## Rho family-interacting cell polarization regulator 1 (RIPOR1), Homo sapiens (entries 1 to 220 of 440)

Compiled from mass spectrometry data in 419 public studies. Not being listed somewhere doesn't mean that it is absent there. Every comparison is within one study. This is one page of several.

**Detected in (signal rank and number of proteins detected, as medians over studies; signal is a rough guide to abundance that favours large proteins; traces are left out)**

* BT-20 cells [rank 1000 of 8100 (1 study)]
* fibroblasts (Homo sapiens with Murine respirovirus) [rank 1400 of 7300 (1 study)]
* liver sinusoidal endothelial cells [rank 1400 of 6800 (1 study)]
* glomerulus [rank 780 of 1800 (4 studies, 530 to 1300)]
* BJ-5ta cells [rank 1500 of 6400 (1 study)]
* gingival fibroblasts (Homo sapiens with Human alphaherpesvirus 1) [rank 1300 of 5200 (1 study)]
* pleura [rank 1400 of 5500 (1 study)]
* endothelial cells [rank 1300 of 4300 (1 study)]
* HFFF-TERT fibroblasts (Homo sapiens with human cytomegalovirus) [rank 1500 of 5800 (1 study)]
* 1321N1 cells [rank 2000 of 11000 (1 study)]
* iPSC-derived midbrain progenitor cells [rank 1600 of 6700 (1 study)]
* OVCAR-8 cells [rank 1600 of 6300 (2 studies, 1600 to 1700)]
* HUVEC-CS cells [rank 1600 of 5900 (1 study)]
* glomeruli [rank 900 of 1900 (3 studies, 500 to 1200)]
* kidney tubular epithelial cells [rank 2000 of 9200 (1 study)]
* HFFF-TERT fibroblasts (Homo sapiens with Vaccinia virus) [rank 1800 of 6900 (2 studies, 1400 to 2200)]
* RC-K8 cells [rank 2000 of 7800 (1 study)]
* A-498 cells [rank 1700 of 5300 (2 studies, 1300 to 2100)]
* HFFF-TERT fibroblasts [rank 1900 of 6900 (2 studies, 1500 to 2400)]
* MRC-5 cells (Homo sapiens with Simian adenovirus Y25 with Severe acute respiratory syndrome coronavirus 2) [rank 1800 of 5900 (1 study)]
* MRC-5 cells [rank 1800 of 5900 (1 study)]
* keratinocytes [rank 1600 of 4600 (2 studies, 970 to 2300)]
* colon cancer cells [rank 1900 of 6100 (1 study)]
* melanoma cells [rank 2100 of 7400 (1 study)]
* fibroblasts (Homo sapiens with human cytomegalovirus) [rank 2100 of 6600 (1 study)]
* brain microvascular endothelial cells [rank 1800 of 4900 (5 studies, 1600 to 2800)]
* ES-2 cells [rank 1800 of 4800 (1 study)]
* pancreatic stellate cells [rank 1700 of 4200 (1 study)]
* renal proximal tubular epithelial cells (Homo sapiens with BK polyomavirus) [rank 2300 of 7500 (1 study)]
* OECM-1 cells [rank 2200 of 6700 (1 study)]
* iPSC-derived dopaminergic neurons [rank 2500 of 8800 (1 study)]
* tumor pericytes [rank 2000 of 5600 (1 study)]
* H226 cells [rank 1500 of 3100 (1 study)]
* renal proximal tubular epithelial cells [rank 2400 of 7500 (1 study)]
* dermal lymphatic endothelial cells [rank 1900 of 4600 (1 study)]
* fibroblasts [rank 2300 of 6800 (5 studies, 1300 to 3600)]
* 1BR3-hTERT cells [rank 2400 of 7400 (1 study)]
* SW1990 cells [rank 2300 of 7000 (1 study)]
* white matter [rank 2300 of 6900 (1 study)]
* mesenchymal stem cells [rank 2200 of 6300 (3 studies, 1900 to 2500)]
* TIG-3 cells [rank 2300 of 6700 (1 study)]
* umbilical vein endothelial cells [rank 2100 of 5500 (4 studies, 1300 to 2600)]
* placenta barrier model [rank 2400 of 7000 (1 study)]
* T24 cells [rank 2600 of 7700 (2 studies, 1100 to 4000)]
* glioma stem cells [rank 2700 of 8500 (2 studies, 1400 to 4000)]
* hTERT RPE-1 cells [rank 2600 of 7800 (2 studies, 2000 to 3200)]
* HFFF2 cells [rank 2400 of 6700 (1 study)]
* HFFF2 cells (Homo sapiens with Human betaherpesvirus 5) [rank 2500 of 6800 (1 study)]
* lentoid bodies [rank 2800 of 8700 (1 study)]
* HLE-B3 cells [rank 2000 of 4600 (1 study)]
* MDA-MB-231 cells [rank 2400 of 6400 (13 studies, middle half 2000 to 2600)]
* endothelial colony forming cells [rank 2800 of 8300 (1 study)]
* NCI-H1568 cells [rank 2600 of 7200 (1 study)]
* dental pulp stem cells [rank 2000 of 4400 (1 study)]
* THP-1 macrophages (Homo sapiens with Vaccinia virus) [rank 2600 of 7200 (1 study)]
* cultured breast cell line [rank 2600 of 6900 (1 study)]
* skin fibroblasts [rank 2100 of 4500 (5 studies, 1300 to 4200)]
* lung microvascular endothelial cells [rank 2100 of 4600 (1 study)]
* LS180 cells [rank 3300 of 11000 (1 study)]
* glioblastoma cells [rank 3000 of 8700 (2 studies, 2800 to 3200)]
* MNT-1 cells [rank 2500 of 5800 (2 studies, 1700 to 3200)]
* lung endothelial cells [rank 3000 of 8500 (1 study)]
* meibomian gland carcinoma cells [rank 2000 of 3800 (1 study)]
* HFFF-TERT fibroblasts (Homo sapiens with Human betaherpesvirus 5) [rank 2700 of 7000 (2 studies, 2500 to 3000)]
* BT-549 cells [rank 2600 of 6100 (2 studies, 780 to 4300)]
* SUM159PT cells [rank 2600 of 6400 (3 studies, 2600 to 3400)]
* dermal microvascular endothelial cells [rank 2700 of 6700 (2 studies, 2400 to 3000)]
* brain endothelial cells [rank 3000 of 8500 (1 study)]
* Patu-T cells [rank 1700 of 2800 (1 study)]
* blood [rank 1900 of 3400 (1 study)]
* heart left ventricle [rank 2700 of 6800 (2 studies, 1900 to 3500)]
* skin [rank 2400 of 5400 (1 study)]
* aortic endothelial cells [rank 2600 of 6100 (2 studies, 2000 to 3200)]
* KURAMOCHI cells [rank 2400 of 5100 (1 study)]
* AC16 cells [rank 2700 of 6500 (2 studies, 2500 to 2800)]
* kidney endothelial cells [rank 3100 of 8500 (1 study)]
* soleus muscle [rank 2500 of 5800 (1 study)]
* skeletal muscle fibers [rank 1900 of 3200 (1 study)]
* IGROV1 cells [rank 2400 of 5200 (1 study)]
* KBM-7 cells [rank 2900 of 7500 (1 study)]
* synovial membrane [rank 2800 of 7000 (1 study)]
* cardiac endothelial cells [rank 3100 of 8400 (1 study)]
* SNU-423 cells [rank 2800 of 6600 (1 study)]
* aortic smooth muscle cells [rank 2500 of 5300 (1 study)]
* Hs 578T cells [rank 2600 of 5600 (2 studies, 1600 to 3700)]
* liver endothelial cells [rank 3200 of 8400 (1 study)]
* T47D cells [rank 2600 of 5300 (2 studies, 1900 to 3200)]
* cholangiocytes [rank 3000 of 7500 (1 study)]
* NIH:OVCAR-3 cells [rank 2500 of 4900 (1 study)]
* NCI-H292 cells [rank 2700 of 6000 (1 study)]
* U-87 MG cells [rank 3100 of 7900 (2 studies, 2000 to 4200)]
* cancer-associated fibroblasts [rank 2900 of 6700 (2 studies, 2300 to 3500)]
* SK-OV-3 cells [rank 2500 of 4900 (1 study)]
* hepatic stellate cells [rank 2900 of 6400 (1 study)]
* HFF-1 cells [rank 2700 of 5400 (3 studies, 2600 to 4000)]
* iPSC-derived macrophages [rank 3100 of 7200 (2 studies, 3000 to 3200)]
* AC16 cells (Homo sapiens with Severe acute respiratory syndrome coronavirus 2) [rank 2400 of 4400 (1 study)]
* iPSC-derived myoblasts [rank 2800 of 5700 (1 study)]
* blood outgrowth endothelial cells [rank 3400 of 8300 (1 study)]
* cancer cell lines [rank 3000 of 6600 (1 study)]
* brain organoids (Homo sapiens with Oropouche virus) [rank 2700 of 5200 (1 study)]
* head and neck squamous cell carcinoma tumor [rank 3500 of 9200 (1 study)]
* A1847 cells [rank 2500 of 4400 (1 study)]
* HAP1 cells [rank 3200 of 7100 (9 studies, middle half 2700 to 3600)]
* Caki-1 cells [rank 2200 of 3400 (1 study)]
* H1299 cells [rank 3200 of 7300 (3 studies, 2600 to 3400)]
* JHOC-5 cells [rank 3100 of 6900 (2 studies, 1100 to 5200)]
* Tig120 fibroblasts [rank 2200 of 3500 (1 study)]
* Hep3B2.1-7 cells [rank 3100 of 6600 (1 study)]
* HPNE cells [rank 2700 of 4900 (1 study)]
* U251 cells [rank 3100 of 6600 (2 studies, 2400 to 3800)]
* nasal mucosa [rank 2400 of 4000 (1 study)]
* ARPE-19 cells [rank 3500 of 8300 (1 study)]
* MD55A3 cells [rank 3400 of 7700 (1 study)]
* SK-MEL-147 cells [rank 3500 of 8000 (1 study)]
* foreskin fibroblasts [rank 3300 of 7200 (1 study)]
* coronary artery endothelial cells [rank 2700 of 4800 (2 studies)]
* iPSC-derived neuronal cells [rank 3400 of 7600 (1 study)]
* midbrain organoids [rank 3100 of 6300 (1 study)]
* KM12SM cells [rank 3200 of 6700 (1 study)]
* HaCaT cells [rank 3600 of 8400 (1 study)]
* monocyte-derived macrophages [rank 3000 of 5700 (4 studies, 1300 to 3700)]
* HUVEC [rank 3200 of 6500 (5 studies, 2200 to 3400)]
* CD34+ hematopoietic stem/progenitor cells [rank 3300 of 7000 (1 study)]
* bone marrow mesenchymal stromal cells [rank 3100 of 5800 (1 study)]
* induced neurons [rank 3500 of 7600 (3 studies, 3000 to 3700)]
* NALM-6 cells [rank 3600 of 8100 (1 study)]
* LM3 cells [rank 2900 of 5300 (1 study)]
* valve interstitial cells [rank 3500 of 7600 (1 study)]
* kidney tubules [rank 2900 of 5000 (1 study)]
* GAMG cells [rank 3400 of 7000 (2 studies, 2900 to 3900)]
* iPSC-derived astrocytes [rank 3400 of 6900 (2 studies, 2900 to 3900)]
* EGI-1 cells [rank 3100 of 5800 (1 study)]
* dermal fibroblasts [rank 3100 of 5800 (7 studies, 1700 to 4000)]
* germinal vesicle oocytes [rank 3200 of 6000 (1 study)]
* K029A cells [rank 3400 of 6600 (1 study)]
* iPSC-derived endothelial cells [rank 3400 of 6700 (1 study)]
* HCT116 cells [rank 3700 of 8000 (6 studies, 2200 to 5100)]
* RPE1 cells [rank 3000 of 5100 (2 studies, 2900 to 3100)]
* HFF-1 cells (Homo sapiens with Human betaherpesvirus 5) [rank 3000 of 5100 (1 study)]
* NCI-H1975 cells [rank 3800 of 7900 (1 study)]
* LX-2 cells [rank 3600 of 7300 (2 studies, 3400 to 3800)]
* HK-2 cells (Homo sapiens with Severe acute respiratory syndrome coronavirus 2) [rank 2800 of 4300 (1 study)]
* skin-derived mast cells [rank 2700 of 4100 (1 study)]
* IMR-90 cells [rank 3700 of 7500 (1 study)]
* prefrontal cortex [rank 4000 of 8500 (1 study)]
* SK-MEL-28 cells [rank 4500 of 11000 (1 study)]
* HCCLM3 cells [rank 3300 of 5800 (1 study)]
* SCaBER cells [rank 3200 of 5400 (1 study)]
* urothelial cells (Homo sapiens with BK polyomavirus) [rank 3700 of 7500 (1 study)]
* HEK293 Flp-In cells [rank 4000 of 8400 (1 study)]
* A375 cells [rank 3600 of 6800 (7 studies, 2300 to 3900)]
* bone marrow plasma cells [rank 3300 of 5900 (1 study)]
* carotid atherosclerotic plaque [rank 2900 of 4400 (1 study)]
* RCC4 cells [rank 3400 of 6300 (1 study)]
* urothelial cells [rank 3800 of 7500 (1 study)]
* Huh7 cells (Homo sapiens with SARS coronavirus) [rank 3500 of 6500 (1 study)]
* MDA-MB-231-LM2 cells [rank 3300 of 5600 (1 study)]
* myocardium [rank 3400 of 6000 (1 study)]
* perirhinal cortex [rank 3100 of 4900 (1 study)]
* lung [rank 3800 of 7300 (4 studies, 2100 to 4600)]
* pancreatic tumor [rank 4000 of 8200 (2 studies, 3700 to 4400)]
* synovial fibroblasts [rank 3400 of 6000 (1 study)]
* hippocampal graft (Homo sapiens with Mus musculus) [rank 3900 of 7600 (1 study)]
* bronchial epithelial cells (Homo sapiens with Severe acute respiratory syndrome coronavirus 2) [rank 3200 of 5400 (1 study)]
* mesangial cells [rank 3700 of 6800 (1 study)]
* cerebral organoids [rank 3900 of 7500 (3 studies, 3600 to 4400)]
* KM12C cells [rank 3700 of 6800 (1 study)]
* HMC3 cells [rank 4100 of 8100 (2 studies, 3300 to 4800)]
* medulloblastoma [rank 4100 of 8200 (1 study)]
* RKO cells [rank 3800 of 7100 (4 studies, 2900 to 4100)]
* cultured adipocytes [rank 3500 of 6000 (1 study)]
* Huh7 cells [rank 4000 of 7900 (6 studies, 2200 to 4400)]
* SaOS-2 cells [rank 3800 of 7000 (1 study)]
* medulloblastoma tumor [rank 4100 of 8300 (1 study)]
* bronchial epithelial cells (Homo sapiens with Severe acute respiratory syndrome-related coronavirus) [rank 3400 of 5400 (1 study)]
* VCaP cells [rank 3800 of 7100 (1 study)]
* fibroblasts (Homo sapiens with Human betaherpesvirus 5) [rank 3800 of 6900 (1 study)]
* MDA-MB-468 cells [rank 4800 of 11000 (1 study)]
* iPSC-derived neurons [rank 4000 of 7500 (4 studies, 3000 to 4400)]
* DKFZ-BT66 cells [rank 3500 of 5700 (1 study)]
* QBI-293 cells [rank 3800 of 7000 (1 study)]
* kidney cortex [rank 3600 of 6200 (1 study)]
* U2OS cells [rank 4000 of 7400 (9 studies, middle half 3100 to 4300)]
* microglia [rank 3900 of 7200 (1 study)]
* 143B cells [rank 3100 of 4500 (1 study)]
* HT-1080 cells [rank 4300 of 8500 (2 studies, 4000 to 4600)]
* SW620 cells [rank 3800 of 6800 (3 studies, 2700 to 4300)]
* MCF7 cells [rank 4000 of 7400 (6 studies, 910 to 5000)]
* BLM cells [rank 4100 of 7700 (1 study)]
* iPSC-derived cortical neurons [rank 3200 of 4600 (1 study)]
* 2-cell embryo [rank 3600 of 6100 (1 study)]
* KCNR cells [rank 4400 of 8700 (1 study)]
* thoracic aorta [rank 3800 of 6800 (1 study)]
* iPSC-derived neural cells [rank 4200 of 8300 (1 study)]
* 22Rv1 cells [rank 3700 of 6200 (2 studies, 3500 to 3900)]
* MFM223 and MDA-MB-231 cells [rank 3900 of 6900 (1 study)]
* MIA PaCa-2 cells [rank 3700 of 6100 (7 studies, 2800 to 4600)]
* LNCaP AI cells [rank 3900 of 6700 (1 study)]
* bronchial epithelial cells [rank 3500 of 5500 (1 study)]
* SK-MEL-239 cells [rank 3200 of 4700 (1 study)]
* LPS141 cells [rank 3900 of 6600 (1 study)]
* DU145 cells [rank 3800 of 6200 (2 studies, 3500 to 4000)]
* A431 cells [rank 4300 of 7900 (1 study)]
* EA.hy926 cells [rank 4300 of 7900 (2 studies, 4000 to 4500)]
* Mast97 cells [rank 4500 of 8700 (1 study)]
* OE33 cells [rank 3600 of 5500 (1 study)]
* MCF7 and T47D cells [rank 4100 of 7400 (1 study)]
* SH-SY5Y cells [rank 4300 of 8000 (10 studies, middle half 4100 to 4800)]
* BT-474 cells [rank 4100 of 7300 (2 studies, 2300 to 6000)]
* kidney tubulointerstitium [rank 4000 of 6800 (1 study)]
* liver [rank 4000 of 6900 (2 studies)]
* SU.86.86 cells [rank 4400 of 7900 (1 study)]
* vertebra bone marrow [rank 3600 of 5400 (1 study)]
* 293T cells [rank 4300 of 7600 (1 study)]
* 293T cells (Homo sapiens with Severe acute respiratory syndrome coronavirus 2) [rank 4300 of 7600 (1 study)]
* PC-3 cells [rank 4300 of 7500 (4 studies, 3100 to 4300)]
* NCI-H2030 cells [rank 4400 of 7900 (1 study)]
* K562 cells [rank 4300 of 7600 (4 studies, 3800 to 4800)]
* MCF10A cells [rank 4000 of 6500 (2 studies, 3700 to 4200)]